# PP_2652, Hydratase/decarboxylase in Pseudomonas putida

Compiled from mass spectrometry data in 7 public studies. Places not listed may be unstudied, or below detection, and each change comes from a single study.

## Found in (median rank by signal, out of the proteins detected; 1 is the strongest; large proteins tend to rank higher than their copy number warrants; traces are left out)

- cultured cells | no. 1100 of 2100 (4 studies, 990 to 1400)

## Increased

- evolved strain LSM1 vs parental strain JE3692, both in high sugar mixture medium [cells of engineered Pseudomonas putida KT2440 strains]: 3.4× (n=4)
- high sugar mixture vs glucose minimal medium, evolved strain LSM1 [cells of engineered Pseudomonas putida KT2440 strains]: 18× (n=4)
- 30 mM NaF vs no NaF in PP_3125 deletion [Pseudomonas putida KT2440 cells in early exponential growth]: 2.8× (n=3)
- 0.2 mM NaF vs no NaF in crcB deletion [Pseudomonas putida KT2440 cells in early exponential growth]: 3.2× (n=3)
- 50 uM PQQ vs DMSO, start-phase culture [Pseudomonas putida KT2440 cells]: 2.2× (n=4)

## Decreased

- p-coumarate added to D-alanine and L-malate vs D-alanine and L-malate alone [engineered Pseudomonas putida KT2440 strain grown in M9 minimal medium]: 4.6× (n=3)
- 48 h vs 8 h in tubes [Pseudomonas putida KT2440 engineered strain 2595]: quantified only in tube 8 h (n=3)
- acetate vs glucose as sole carbon source [rhamnolipid-producing Pseudomonas putida JAG1 (KT2440 derivative) cells grown in M9 mineral medium]: 2.3× (n=5)